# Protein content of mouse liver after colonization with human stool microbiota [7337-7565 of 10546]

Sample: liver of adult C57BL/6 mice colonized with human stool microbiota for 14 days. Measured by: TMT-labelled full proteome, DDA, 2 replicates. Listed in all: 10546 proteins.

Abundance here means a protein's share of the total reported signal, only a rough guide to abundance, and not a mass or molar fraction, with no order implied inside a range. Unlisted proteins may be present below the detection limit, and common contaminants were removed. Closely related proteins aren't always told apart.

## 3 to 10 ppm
- Abca7 (ATP-binding cassette sub-family A member 7)
- Adipoq (Adiponectin)
- Aig1 (Androgen-induced gene 1 protein)
- Aldh3a1 (Aldehyde dehydrogenase, dimeric NADP-preferring)
- Ammecr1l (AMMECR1-like protein)
- Ankrd63 (Ankyrin repeat domain-containing protein 63)
- Anks3 (Ankyrin repeat and SAM domain-containing protein 3)
- Anp32e (Acidic leucine-rich nuclear phosphoprotein 32 family member E)
- Antkmt (Adenine nucleotide translocase lysine N-methyltransferase)
- Aph1a (Gamma-secretase subunit APH-1A)
- Arl6ip4 (ADP-ribosylation factor-like protein 6-interacting protein 4)
- Arpp21 (cAMP-regulated phosphoprotein 21)
- Arsk (Arylsulfatase K)
- Asf1a (Histone chaperone ASF1A)
- Atxn1l (Ataxin-1-like)
- Avil (Advillin)
- B3glct (Beta-1,3-glucosyltransferase)
- B3GNT2 (N-acetyllactosaminide beta-1,3-N-acetylglucosaminyltransferase 2)
- Baz2a (Bromodomain adjacent to zinc finger domain protein 2A)
- Bcl7a (B-cell CLL/lymphoma 7 protein family member A)
- Bco1 (Beta,beta-carotene 15,15'-dioxygenase)
- Bmerb1 (bMERB domain-containing protein 1)
- Borcs6 (BLOC-1-related complex subunit 6)
- Cacng3 (Voltage-dependent calcium channel gamma-3 subunit)
- Cand2 (Cullin-associated NEDD8-dissociated protein 2)
- Casp1 (Caspase-1)
- Cdk2ap1 (Cyclin-dependent kinase 2-associated protein 1)
- Cep350 (Centrosome-associated protein 350)
- Cers6 (Ceramide synthase 6)
- Chat (Choline O-acetyltransferase)
- Chchd7 (Coiled-coil-helix-coiled-coil-helix domain-containing protein 7)
- Chd5 (Chromodomain-helicase-DNA-binding protein 5)
- Chrm4 (Muscarinic acetylcholine receptor M4)
- Ciao2a (Cytosolic iron-sulfur assembly component 2A)
- Clasrp (CLK4-associating serine/arginine rich protein)
- Cnst (Consortin)
- Cpa3 (Mast cell carboxypeptidase A)
- Ctbs (Di-N-acetylchitobiase)
- Cx3cl1 (Fractalkine)
- Cyth3 (Cytohesin-3)
- D2hgdh (D-2-hydroxyglutarate dehydrogenase, mitochondrial)
- D3Ertd751e (UPF0462 protein C4orf33 homolog)
- Dab1 (Disabled homolog 1)
- Dach1 (Dachshund homolog 1)
- Dcc (Netrin receptor DCC)
- Dda1 (DET1- and DDB1-associated protein 1)
- Dennd11 (DENN domain-containing protein 11)
- Dhx35 (RNA helicase)
- Dixdc1 (Dixin)
- Dnaaf9 (Dynein axonemal assembly factor 9)
- Dnmt3a (DNA (cytosine-5)-methyltransferase 3A)
- Dph6 (Diphthine--ammonia ligase)
- Dpt (Dermatopontin)
- Drp2 (Dystrophin-related protein 2)
- Dzip3 (E3 ubiquitin-protein ligase DZIP3)
- Eef1akmt2 (EEF1A lysine methyltransferase 2)
- Enpp5 (Ectonucleotide pyrophosphatase/phosphodiesterase family member 5)
- Erbb4 (Receptor tyrosine-protein kinase erbB-4)
- Ezh1 (Histone-lysine N-methyltransferase EZH1)
- Fads3 (Fatty acid desaturase 3)
- Faim2 (Protein lifeguard 2)
- Fam185a (Protein FAM185A)
- Fam193a (Protein FAM193A)
- Fam3a (Protein FAM3A)
- Fam76b (Protein FAM76B)
- Fgl1 (Fibrinogen-like protein 1)
- Fibcd1 (Fibrinogen C domain-containing protein 1)
- Fibp (Acidic fibroblast growth factor intracellular-binding protein)
- Flcn (Folliculin)
- Fuom (Fucose mutarotase)
- Fut9 (4-galactosyl-N-acetylglucosaminide 3-alpha-L-fucosyltransferase 9)
- Gab2 (GRB2-associated-binding protein 2)
- Garre1 (Granule-associated Rac and RHOG effector 1)
- Gimap9 (GTPase IMAP family member 9)
- Gla (Alpha-galactosidase A)
- Gpihbp1 (Glycosylphosphatidylinositol-anchored high density lipoprotein-binding protein 1)
- Gpn2 (GPN-loop GTPase 2)
- Gpr17 (Uracil nucleotide/cysteinyl leukotriene receptor)
- Gpr180 (Integral membrane protein GPR180)
- Grm8 (Metabotropic glutamate receptor 8)
- Gspt2 (Eukaryotic peptide chain release factor GTP-binding subunit ERF3B)
- Gtf2a1 (Transcription initiation factor IIA subunit 1)
- Gtf2h1 (General transcription factor IIH subunit 1)
- Gtf2h2 (General transcription factor IIH subunit 2)
- Guca2b (Guanylate cyclase activator 2B)
- Gzf1 (GDNF-inducible zinc finger protein 1)
- H2-T23 (H-2 class I histocompatibility antigen, D-37 alpha chain)
- Hgfac (Hepatocyte growth factor activator serine protease)
- Hmgxb4 (HMG box domain-containing 4)
- Hpf1 (Histone PARylation factor 1)
- Hsd3b2 (3 beta-hydroxysteroid dehydrogenase/Delta 5-->4-isomerase type 2)
- Hsf1 (Heat shock factor protein 1)
- Hspbap1 (HSPB1-associated protein 1)
- Ikzf5 (Zinc finger protein Pegasus)
- Il1rapl1 (Interleukin-1 receptor accessory protein-like 1)
- Kcnab3 (Voltage-gated potassium channel subunit beta-3)
- Kctd3 (BTB/POZ domain-containing protein KCTD3)
- Kiaa2013 (Uncharacterized protein KIAA2013)
- Ldhc (L-lactate dehydrogenase C chain)
- Lingo2 (Leucine-rich repeat and immunoglobulin-like domain-containing nogo receptor-interacting protein 2)
- Lrch3 (DISP complex protein LRCH3)
- Lrif1 (Ligand-dependent nuclear receptor-interacting factor 1)
- Lrig1 (Leucine-rich repeats and immunoglobulin-like domains protein 1)
- Lrrc75a (Leucine-rich repeat-containing protein 75A)
- Luzp2 (Leucine zipper protein 2)
- Lyrm1 (LYR motif-containing protein 1)
- Man2a2 (Alpha-mannosidase 2x)
- Map3k11 (Mitogen-activated protein kinase kinase kinase 11)
- Mbd2 (Methyl-CpG-binding domain protein 2)
- Mdga2 (MAM domain-containing glycosylphosphatidylinositol anchor protein 2)
- Med6 (Mediator of RNA polymerase II transcription subunit 6)
- Med9 (Mediator of RNA polymerase II transcription subunit 9)
- Mettl14 (N(6)-adenosine-methyltransferase non-catalytic subunit METTL14)
- Mphosph6 (M-phase phosphoprotein 6)
- Mpv17l2 (Mpv17-like protein 2)
- Myct1 (Myc target protein 1)
- Myo1f (Unconventional myosin-If)
- Naa12 (N-terminal amino-acid N(alpha)-acetyltransferase NatA)
- Ncf1 (Neutrophil cytosol factor 1)
- Nfatc1 (Nuclear factor of activated T-cells, cytoplasmic 1)
- Nr2c2 (Nuclear receptor subfamily 2 group C member 2)
- Nrp1 (Neuropilin-1)
- Nxt2 (NTF2-related export protein 2)
- Nyap2 (Neuronal tyrosine-phosphorylated phosphoinositide-3-kinase adapter 2)
- Ogfod1 (Prolyl 3-hydroxylase OGFOD1)
- Olfm3 (Noelin-3)
- Orai1 (Calcium release-activated calcium channel protein 1)
- Osbpl7 (Oxysterol-binding protein)
- Otud7a (OTU domain-containing protein 7A)
- P4ha2 (Prolyl 4-hydroxylase subunit alpha-2)
- Palm3 (Paralemmin-3)
- Paqr7 (Membrane progestin receptor alpha)
- Pcgf2 (Polycomb group RING finger protein 2)
- Pcp2 (Purkinje cell protein 2)
- Pdf (Peptide deformylase, mitochondrial)
- Pex2 (Peroxisome biogenesis factor 2)
- Pfkfb4 (6-phosphofructo-2-kinase/fructose-2,6-bisphosphatase 4)
- Phf10 (PHD finger protein 10)
- Piga (Phosphatidylinositol N-acetylglucosaminyltransferase subunit A)
- Pigl (N-acetylglucosaminyl-phosphatidylinositol de-N-acetylase)
- Plce1 (1-phosphatidylinositol 4,5-bisphosphate phosphodiesterase epsilon-1)
- Plekha1 (Pleckstrin homology domain-containing family A member 1)
- Plscr1 (Phospholipid scramblase 1)
- Plscr2 (Phospholipid scramblase 2)
- Plxna3 (Plexin-A3)
- Pnpla2 (Patatin-like phospholipase domain-containing protein 2)
- Polg (DNA polymerase subunit gamma-1)
- Polr1e (DNA-directed RNA polymerase I subunit RPA49)
- Polr2j (DNA-directed RNA polymerase II subunit RPB11)
- Polr2m (DNA-directed RNA polymerase II subunit GRINL1A)
- Ppp4r3b (Serine/threonine-protein phosphatase 4 regulatory subunit 3B)
- Purg (Purine-rich element-binding protein gamma)
- Pvr (Poliovirus receptor)
- Q149G0 (UPF0561 protein C2orf68 homolog)
- Qtrt1 (Queuine tRNA-ribosyltransferase catalytic subunit 1)
- Rab30 (Ras-related protein Rab-30)
- Raf1 (RAF proto-oncogene serine/threonine-protein kinase)
- Rai1 (Retinoic acid-induced protein 1)
- Rbm34 (RNA-binding protein 34)
- Rhobtb2 (Rho-related BTB domain-containing protein 2)
- Rlbp1 (Retinaldehyde-binding protein 1)
- Rnf11 (RING finger protein 11)
- Rpap2 (Putative RNA polymerase II subunit B1 CTD phosphatase Rpap2)
- Rps19bp1 (Active regulator of SIRT1)
- Rpusd4 (Pseudouridylate synthase RPUSD4, mitochondrial)
- Rwdd2b (RWD domain-containing protein 2B)
- Sanbr (SANT and BTB domain regulator of class switch recombination)
- Sap30bp (SAP30-binding protein)
- Sap30l (Histone deacetylase complex subunit SAP30L)
- Sarg (Specifically androgen-regulated gene protein)
- Sdhaf3 (Succinate dehydrogenase assembly factor 3, mitochondrial)
- Sema4c (Semaphorin-4C)
- Sesn3 (Sestrin-3)
- Setd6 (N-lysine methyltransferase SETD6)
- Sez6l (Seizure 6-like protein)
- Sgsm3 (Small G protein signaling modulator 3)
- Shisa9 (Protein shisa-9)
- Sipa1l2 (Signal-induced proliferation-associated 1-like protein 2)
- Slc22a4 (Solute carrier family 22 member 4)
- Slc24a3 (Sodium/potassium/calcium exchanger 3)
- Slc35b3 (Adenosine 3'-phospho 5'-phosphosulfate transporter 2)
- Slc39a4 (Zinc transporter ZIP4)
- Slc7a6os (Probable RNA polymerase II nuclear localization protein SLC7A6OS)
- Smyd2 (N-lysine methyltransferase SMYD2)
- Sorcs3 (VPS10 domain-containing receptor SorCS3)
- Sppl2b (Signal peptide peptidase-like 2B)
- Spry2 (Protein sprouty homolog 2)
- Ss18 (Protein SSXT)
- St3gal3 (CMP-N-acetylneuraminate-beta-1,4-galactoside alpha-2,3-sialyltransferase)
- St6galnac2 (Alpha-N-acetylgalactosaminide alpha-2,6-sialyltransferase 2)
- Steap2 (Metalloreductase STEAP2)
- Susd5 (Sushi domain-containing 5)
- Sycn (Syncollin)
- Tamalin (General receptor for phosphoinositides 1-associated scaffold protein)
- Tchp (Trichoplein keratin filament-binding protein)
- Tead1 (Transcriptional enhancer factor TEF-1)
- Tlk2 (Serine/threonine-protein kinase tousled-like 2)
- Tmed6 (Transmembrane emp24 domain-containing protein 6)
- Tmem160 (Transmembrane protein 160)
- Tmem178a (Transmembrane protein 178A)
- Tmem181a (Transmembrane protein 181A)
- Tmem192 (Transmembrane protein 192)
- Tmem266 (Transmembrane protein 266)
- Tmem278 (Transmembrane protein 278)
- Tpgs1 (Tubulin polyglutamylase complex subunit 1)
- Trak2 (Trafficking protein, kinesin-binding 2)
- Tsc22d1 (TSC22 domain family protein 1)
- Tubb1 (Tubulin beta-1 chain)
- Ube2e3 (Ubiquitin-conjugating enzyme E2 E3)
- Unc5a (Netrin receptor UNC5A)
- Usp11 (Ubiquitin carboxyl-terminal hydrolase 11)
- Usp20 (Ubiquitin carboxyl-terminal hydrolase 20)
- Whr1 (Winged helix repair factor 1)
- Xkr7 (XK-related protein 7)
- Xpr1 (Solute carrier family 53 member 1)
- Xxylt1 (Xyloside xylosyltransferase 1)
- Yeats4 (YEATS domain-containing protein 4)
- Yipf1 (Protein YIPF1)
- Yipf4 (Protein YIPF4)
- Yipf5 (Protein YIPF5)
- Zdhhc17 (Palmitoyltransferase ZDHHC17)
- Zfp36l2 (mRNA decay activator protein ZFP36L2)
- Zfp62 (Zinc finger protein 62)
- Zfp825 (Zinc finger protein 825)
- Zfx (Zinc finger X-chromosomal protein)
- Zgpat (Zinc finger CCCH-type with G patch domain-containing protein)
- Znf385b (Zinc finger protein 385B)
- Znf536 (Zinc finger protein 536)
- Znrf2 (E3 ubiquitin-protein ligase ZNRF2)